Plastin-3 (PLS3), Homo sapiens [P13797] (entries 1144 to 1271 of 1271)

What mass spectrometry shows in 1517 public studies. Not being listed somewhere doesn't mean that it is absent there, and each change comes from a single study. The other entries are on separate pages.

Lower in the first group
* CL1-5 cell line vs CL1-0 cell line, in membrane proteins from human lung adenocarcinoma cell lines: quantified only in CL1-0 (n=3)
* stimulation (anti-CD3/CD28, IL-12, IL-18, 18 h) vs IL-2 only, in IL-2 expanded human MAIT cells isolated from blood and cultured: 1.6-fold (n=4)
* tamoxifen-resistant (TAMR) vs parental, both serum-starved and unstimulated, in human MCF7 breast cancer cells: 1.6-fold (n=3)
* tamoxifen-resistant (TAMR) cells with 4-hydroxytamoxifen vs parental cells in normal medium, in human MCF7 breast cancer cells: 1.7-fold (n=3)
* PMA vs untreated, in human MO3.13 oligodendroglial cell line: 1.7-fold (n=3)
* differentiation time point 10 vs time point 1, in human iPSC-derived patterned motor neurons: 2.5-fold (n=2)
* IGF1 supplementation vs none, day 5 of differentiation, in primary human myotubes differentiated in culture from skeletal muscle myoblasts in serum-free medium: 1.5-fold (n=4)
* DNMT3L knockout vs wild type, in chromatin-enriched fraction of human H9 naive pluripotent stem cells: 1.6-fold (n=3)
* neural progenitor cells vs pluripotent stem cells, in neural progenitor cells differentiated from human induced pluripotent stem cells vs human induced pluripotent stem cells: 160-fold (n=6)
* day 21 neural stem cells vs day 0 iPSCs, in 3D neural stem cell spheroids derived from human SBAD2 iPSCs by neural induction vs human SBAD2 induced pluripotent stem cells: 6.8-fold (n=5)
* day 3 vs day 0 of neuronal induction, 2D culture, in human ReNcell neural stem cells differentiated into neurons: 1.5-fold (n=2)
* day 8 vs day 0 of neuronal induction, 2D culture, in human ReNcell neural stem cells differentiated into neurons: 1.4-fold (n=2)
* day 3 vs day 0 of neuronal induction, 3D culture, in human ReNcell neural stem cells differentiated into neurons: 1.9-fold (n=2)
* day 8 vs day 0 of neuronal induction, 3D culture, in human ReNcell neural stem cells differentiated into neurons: 1.8-fold (n=2)
* day 18 vs day 0 of neuronal induction, 3D culture, in human ReNcell neural stem cells differentiated into neurons: 2-fold (n=2)
* rosiglitazone vs DMSO (8 days), in in vitro differentiated human SGBS adipocytes: 1.9-fold (n=3)
* 10 µM TBBPS vs DMSO (8 days), in in vitro differentiated human SGBS adipocytes: 1.6-fold (n=4)
* differentiated vs undifferentiated, wild type, in human SH-SY5Y neuroblastoma cells: 3.5-fold (n=3)
* heterozygous USP7 knockout vs wild type, undifferentiated, in human SH-SY5Y neuroblastoma cells: 2-fold (n=3)
* retinoic acid in 3% FBS for 6 days vs undifferentiated, in human SH-SY5Y neuroblastoma cells: 1.9-fold (n=3)
* retinoic acid then retinoic acid plus TPA in 3% FBS for 6 days vs undifferentiated, in human SH-SY5Y neuroblastoma cells: 1.6-fold (n=3)
* 2 days after wounding vs 1 day after wounding, in full-thickness skin biopsies from leg wounds of healthy older adults: 1.4-fold (n=14)
* leiomyosarcoma vs undifferentiated pleomorphic sarcoma, in formalin-fixed paraffin-embedded soft tissue sarcoma tumours from patients: 2.6-fold (n=10)
* synovial sarcoma vs undifferentiated pleomorphic sarcoma, in formalin-fixed paraffin-embedded soft tissue sarcoma tumours from patients: 2.9-fold (n=8)
* periprosthetic joint infection vs non-infectious arthroplasty failure, in sonicate fluid from arthroplasty components removed at revision surgery from people: 2.4-fold (n=24)
* 1 day vs 0 min of differentiation, in human pluripotent stem cells differentiating into cerebral organoids: 1.4-fold (n=4)
* 4 days vs 0 min of differentiation, in human pluripotent stem cells differentiating into cerebral organoids: 2.3-fold (n=4)
* 8 days vs 0 min of differentiation, in human pluripotent stem cells differentiating into cerebral organoids: 2.2-fold (n=4)
* oxaliplatin vs untreated, both with scramble siRNA, in human SW620 colorectal cancer cells: 2.8-fold (n=3)
* oxaliplatin vs untreated, both with OGT knockdown, in human SW620 colorectal cancer cells: 4.2-fold (n=3)
* day 60 vs day 40, in intact dorsal forebrain-enriched telencephalic organoids grown from human H9 embryonic stem cells: 3.2-fold (n=3)
* temozolomide for 6 days vs untreated, in human U251 glioblastoma cells under continuous temozolomide treatment: 1.8-fold (n=5)
* TA shRNA knockdown vs no knockdown, both with doxycycline for 9 days, in human WaGa Merkel cell carcinoma cells: 1.7-fold (n=3)

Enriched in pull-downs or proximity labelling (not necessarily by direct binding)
* IL-12alpha co-IP vs empty vector, both UV-irradiated, in co-immunoprecipitates from transfected human cells: 3.7-fold (n=3)
* IL-23alpha co-IP vs empty vector, both UV-irradiated, in co-immunoprecipitates from transfected human cells: 3.7-fold (n=3)
* APEX-KCNK3 pull-down vs YFP or empty-vector control, in streptavidin pull-downs of biotinylated proteins from human cells expressing APEX constructs: quantified only in APEX-KCNK3 (n=3)
* Sid bait pull-down vs resin without bait, monensin-treated cells, in Sid-bait resin pull-downs from human cultured cells: quantified only in monensin, Sid (n=3)
* 2E7 antibody pull-down vs control IgG pull-down, both with in situ crosslinking, in antibody pull-downs from live cultured human cells: quantified only in 2E7 crosslinked (n=2)
* SNCA(DM)-EGFP-NES pull-down vs EGFP-NES alone, in anti-GFP pull-downs from human cultured cells: quantified only in SNCA-NES (n=3)
* BirA*-FLAG-HDLBP induced (doxycycline) vs uninduced, both with biotin, in streptavidin pull-downs of biotinylated proteins from human HEK293 Flp-In T-REx cells carrying BirA*-FLAG-HDLBP: quantified only in HDLBP BioID (n=2)
* APEX2-CFTR WT pull-down vs non-transfected cells, in streptavidin pull-downs of biotinylated proteins from human HEK293 cells: 56-fold (n=3)
* 10 µM P4:30 probe vs DMSO without probe, in streptavidin pull-downs of probe-labeled proteins from HEK293 cell lysate: 2.8-fold (n=4, technical repeats)
* APEX2-SEC13 vs APEX2 alone, in parental cells, in human 293T cells expressing APEX2 alone or APEX2-tagged ER exit site components: 2.7-fold (n=4)
* APEX2-SEC24A vs APEX2 alone, in parental cells, in human 293T cells expressing APEX2 alone or APEX2-tagged ER exit site components: 2.6-fold (n=4)
* FLAG-YARS1 pull-down vs FLAG tag alone, in anti-FLAG pull-downs from human HEK293T cells transfected with FLAG-tagged YARS1 vs anti-FLAG pull-downs from human HEK293T cells transfected with FLAG tag only: quantified only in FLAG-YARS1 (n=3)
* chromatosome (unmodified H1.2) pull-down vs empty beads, in streptavidin-bead pull-downs from human HEK293T cell lysate: 15-fold (n=3)
* FLAG-USP19 pull-down vs FLAG-MXRA8 pull-down, in anti-FLAG pull-downs from human HEK293T cells: 3-fold (n=4)
* Flag-p62 pull-down vs empty vector pull-down, in anti-Flag pull-downs from human HEK293T cells: 12-fold (n=3)
* RPL19-9xFLAG pull-down vs parental HEK293T pull-down, in anti-FLAG pull-downs from human HEK293T cells: 2.3-fold (n=4)
* BBS6-GFP pull-down vs GFP alone, in anti-GFP pull-downs from human HEK293T cells transfected with GFP constructs: quantified only in BBS6 bait (n=4)
* APEX2-FLAG-cortactin vs APEX2-FLAG alone, in streptavidin pull-downs of biotin-phenol labelled proteins from human MDA-MB-231 SRC Y530F cells expressing doxycycline-induced APEX2 fusions: 2-fold (n=3)
* TLR7 probe vs IgG control, in streptavidin pull-downs of cell-surface proximity-labelled human MEL562 melanoma cells: 5.5-fold (n=3)
* biotin-labelled surface pull-down vs no-biotin control, in surface-biotinylated proteins from human NCH82 glioblastoma cells: quantified only in NCH82 biotin (n=3)
* BirA*-KRasG12V pull-down vs BirA* alone, cells on plastic dishes, in streptavidin pull-downs from a human pancreatic cell line (KP4, Suit-2 or h6c7) expressing BirA* constructs: 2.1-fold (n=3)
* basolateral biotinylated pull-down vs non-biotinylated background, in NeutrAvidin pull-downs from polarized human T84 cell monolayers on transwell inserts: 3.1-fold (n=4)

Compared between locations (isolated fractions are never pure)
* embryonal carcinoma cells vs foreskin fibroblasts, in Homo sapiens: 1.6-fold higher (n=3)
* late vs early endosomes, infected without amphotericin B, in Homo sapiens A549 cells: 1.6-fold lower (n=3)
* primary adipocytes vs stromal vascular fraction, in Homo sapiens: 2.2-fold lower (n=7)
* anion exchange early peak vs protein extract, in guanidine-HCl extracts of thoracic aortic aneurysm tissue from patients: 1.6-fold higher (n=3)
* anion exchange late peak vs early peak, in guanidine-HCl extracts of thoracic aortic aneurysm tissue from patients: 1.5-fold lower (n=3)
* EV-rich SEC fraction vs bulk protein SEC fraction, in Homo sapiens ascites: 16-fold higher (n=12)
* blood outgrowth endothelial cells vs umbilical vein endothelial cells, both untreated, in Homo sapiens: 1.6-fold higher (n=3)
* density fraction 4 (endo-lysosomal-enriched EVs) vs fraction 1 (plasma membrane-enriched EVs), in extracellular vesicles isolated by density gradient from postmortem brain tissue of individuals with Alzheimer's disease: 2.1-fold lower (n=8)
* density fraction 8 vs fraction 1, in extracellular vesicles isolated by density gradient from postmortem brain tissue of individuals with Alzheimer's disease: 2.3-fold lower (n=5)
* P1 subpopulation vs unfractionated bulk sEVs, in Homo sapiens cardiac progenitor cells extracellular vesicles: 1.5-fold higher (n=4)
* P2 subpopulation vs unfractionated bulk sEVs, in Homo sapiens cardiac progenitor cells extracellular vesicles: 2.3-fold lower (n=4)
* P1 vs P2 subpopulation, in small extracellular vesicles from human cardiac progenitor cell cultures, SEC-separated: 4.2-fold higher (n=4)
* nucleus vs cytosol, resting cells, in Homo sapiens CD4+ T cells: 2.3-fold lower (n=3)
* membrane/organelle fraction vs cytosol, resting cells, in Homo sapiens CD4+ T cells: 3.3-fold lower (n=3)
* isolated cerebral vessels vs bulk cortical tissue, in cortical brain tissue of healthy adult humans: 2.4-fold lower (n=4)
* nucleus vs cytoplasm in mock-infected cells, in Homo sapiens cultured cells: 6.5-fold lower (n=4)
* supermeres vs extracellular vesicle pellet, 2D culture, in conditioned medium of human DiFi colorectal cancer cells: 5.6-fold higher (n=3)
* supermeres vs extracellular vesicle pellet, 3D culture, in conditioned medium of human DiFi colorectal cancer cells: 2.8-fold higher (n=3)
* fibroblastic foci vs IPF alveoli, in laser-capture microdissected formalin-fixed lung tissue from humans: 2.1-fold higher (n=12)
* fibroblasts vs iPSCs, in Homo sapiens: 1.9-fold higher (n=3)
* foreskin fibroblasts vs HS980 embryonic stem cells, in Homo sapiens: 1.3-fold lower (n=3)
* nuclear vs cytoplasmic fraction, mock-infected, in Homo sapiens foreskin fibroblasts: 3.7-fold lower (n=3)
* tumor cell regions vs cancer-associated fibroblast regions, in Homo sapiens: 2-fold lower (n=3)
* HBMEC/ciB vs hCMEC/D3 plasma membrane, in Homo sapiens plasma membrane: 1.9-fold higher (n=3)
* immortalized HCMEC/D3 cells vs primary HBMVEC, in Homo sapiens: 1.7-fold lower (n=3)
* HCT116 vs HCT15 cells, both with BSA vehicle, in Homo sapiens: 1.5-fold higher (n=6)
* nuclear fraction vs cytoplasmic fraction, in Homo sapiens HEK293F cells: 2.4-fold lower (n=4)
* microsomes vs cell lysate, in human HEK293T cells expressing cleavable epitope-tagged SEC61b: 1.6-fold lower (n=3)
* hepatic stellate cells vs hepatocytes, in Homo sapiens: 9.5-fold higher (n=3)
* HepG2 cells vs PH5CH hepatocytes, in Homo sapiens: 1.6-fold lower (n=3)
* Huh-7 Lunet hepatoma cells vs HEK293 cells, in Homo sapiens: 3.9-fold lower (n=4)
* HUVECs vs iPSCs, in Homo sapiens: 5-fold higher (n=3)
* hiPS cells vs HEK293 cells, both carrying inducible KRAB-dCas9, in Homo sapiens: 4.9-fold lower (n=3)
* KURAMOCHI vs OVSAHO cells, in Homo sapiens: 2-fold higher (n=6)
* KURAMOCHI vs NIHOVCAR3 cells, in Homo sapiens: 2.7-fold higher (n=6)
* CD44-negative GLAST-negative oligodendrocyte-like cells vs CD44-positive GLAST-positive astrocyte-like cells, in sorted cells of the IDH1-mutant astrocytoma-derived line LGG275 after growth factor withdrawal: 2.9-fold lower (n=3)
* liver sinusoidal endothelial cells vs hepatocytes, in Homo sapiens: 3.4-fold higher (n=3)
* MCF-7 vs HEK293 cells, in Homo sapiens: 15-fold lower (n=3)
* MoVes vs small EVs, in extracellular vesicles from human MDA-MB-231 breast cancer cells: 6.8-fold higher (n=3)
* extracellular vesicle fraction vs soluble factor fraction, in serum-free conditioned medium of human MRC5 lung fibroblasts: 3.4-fold lower (n=5)
* hSYN1::dTomato+ neurons vs SOX2::EGFP+ progenitors at day 40, in Homo sapiens: 4.4-fold lower (n=3)
* hSYN1::dTomato+ neurons vs SOX2::EGFP+ progenitors at day 90, in Homo sapiens: 1.4-fold lower (n=3)
* hSYN1::dTomato+ neurons vs SOX2::EGFP+ progenitors at day 120, in Homo sapiens: 1.7-fold lower (n=3)
* islets vs exocrine tissue, non-pregnant, in Homo sapiens: 1.6-fold lower (n=6)
* stroma vs tumor epithelium, in Homo sapiens: 3.5-fold higher (n=15)
* PC3 vs 22RV1 cells, both vehicle controls in full medium, in Homo sapiens: 2.3-fold higher (n=2)
* RKO cells vs iPSCs, in Homo sapiens: 1.3-fold lower (n=3)
* skull vs pelvis, in Homo sapiens: 1.8-fold higher (n=15)
* skull vs vertebra, in Homo sapiens: 1.7-fold higher (n=15)
* subacromial bursa vs supraspinatus tendon, in Homo sapiens: 1.6-fold lower (n=7)
* small extracellular vesicles vs cell lysate, in human SW480 colorectal cancer cells: 1.5-fold higher (n=3)
* small extracellular vesicles vs cell lysate, in human SW620 colorectal cancer cells: 3.3-fold higher (n=3)
* large extracellular vesicles vs cell lysate, in human SW620 colorectal cancer cells: 6.2-fold higher (n=3)
* small membrane-bound remnants vs cell lysate, in human SW620 colorectal cancer cells: 2.2-fold higher (n=3)
* white matter vs cortex in control brain, in laser-microdissected formalin-fixed post-mortem human brain tissue: 3.3-fold higher (n=3)

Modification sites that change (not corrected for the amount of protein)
* K545 acetylation (P13797): HDAC2 knockout with catalytically inactive HDAC2 vs wild type, in human HAP1 cells: 1.9-fold lower (n=3)
* K545 acetylation (P13797): KANSL2 knockout vs wild type, in human JJN3 multiple myeloma cells: 1.3-fold lower (n=4)
* K582 acetylation (P13797): HDAC2 knockout with catalytically inactive HDAC2 vs wild type, in human HAP1 cells: 2.3-fold lower (n=3)
* K611 acetylation (P13797): HDAC2 knockout with catalytically inactive HDAC2 vs wild type, in human HAP1 cells: 1.7-fold lower (n=3)
* K611 ubiquitylation (GlyGly on lysine) (P13797): atrial fibrillation vs sinus rhythm, in left atrial appendage tissue of patients undergoing cardiac valve surgery: 1.8-fold higher (n=3)
* S293 phosphorylation (P13797): SARS-CoV-2 infection (24 h) vs mock, in human A549-ACE2 cells: 2.1-fold higher (n=3)
* S293 phosphorylation (P13797): 10% serum (10 min) vs untreated, in human cardiac myocytes (HCM) in culture: 5.7-fold lower (n=4)
* S293 phosphorylation (P13797): PIM3 overexpression vs control, in human liver cancer cells: 3.2-fold higher (n=3)
* S293 phosphorylation (P13797): 10% serum (10 min) vs untreated, in human ML-1 cells: 3.1-fold lower (n=4)
* S293 phosphorylation (P13797): 10 µM L41 (72 h) vs untreated, in human U251 glioblastoma cells: 1.7-fold lower (n=4)
* S339 phosphorylation (P13797): okadaic acid vs untreated, in human retinal pigment epithelial cells: 2.3-fold higher (n=3)
* S339 phosphorylation (P13797): 2 µM rosiglitazone vs solvent control, in differentiated human SGBS adipocytes at day 12: 1.7-fold lower (n=4)
* S339 phosphorylation (P13797): 8 days vs 0 min of differentiation, in human pluripotent stem cells differentiating into cerebral organoids: 1.3-fold higher (n=4)
* S533 phosphorylation (P13797): USP7 inhibitor (2 h) vs untreated, in human retinal pigment epithelial cells: 1.4-fold higher (n=3)
* S533 phosphorylation (P13797): USP7 inhibitor (4 h) vs untreated, in human retinal pigment epithelial cells: 1.5-fold higher (n=2)
* S540 phosphorylation (P13797): 1 day vs 0 min of differentiation, in human pluripotent stem cells differentiating into cerebral organoids: 1.4-fold lower (n=4)
* S540 phosphorylation (P13797): 4 days vs 0 min of differentiation, in human pluripotent stem cells differentiating into cerebral organoids: 2.2-fold lower (n=4)
* S540 phosphorylation (P13797): 8 days vs 0 min of differentiation, in human pluripotent stem cells differentiating into cerebral organoids: 2-fold lower (n=4)